Title: LMOD3 (leiomodin 3) in Sus scrofa [ENSSSCP00000047814.2]

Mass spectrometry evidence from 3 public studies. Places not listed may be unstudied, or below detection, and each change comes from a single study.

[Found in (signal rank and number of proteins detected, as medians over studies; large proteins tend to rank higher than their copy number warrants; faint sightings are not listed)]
skeletal muscle: no. 580 of 3000 (1 study)
fermented sausage (Sus scrofa with Lactococcus lactis): no. 700 of 1900 (1 study)
longissimus dorsi muscle: no. 1300 of 5100 (1 study)

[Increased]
6 months vs 0 months old, large-body Lijiang pigs, in longissimus dorsi muscle of large-body Lijiang pigs: 2.8-fold (n=3)
6 months vs 0 months old, small-body Lijiang pigs, in longissimus dorsi muscle of small-body Lijiang pigs: 2.6-fold (n=3)